Sus scrofa BLOC1S1, Biogenesis of lysosome-related organelles complex 1 subunit 1 [A0A4X1W434]

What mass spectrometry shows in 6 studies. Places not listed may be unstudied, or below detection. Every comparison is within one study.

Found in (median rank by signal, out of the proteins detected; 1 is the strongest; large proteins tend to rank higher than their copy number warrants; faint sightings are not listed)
anterior pituitary cells; no. 3800 of 6400 (1 study)
left ventricle; no. 3400 of 5000 (1 study)
pituitary gland; no. 4100 of 6400 (1 study)
pancreas; no. 4100 of 6500 (2 studies, 4100 to 4200)
pancreatic ductal organoids; no. 4800 of 8300 (1 study)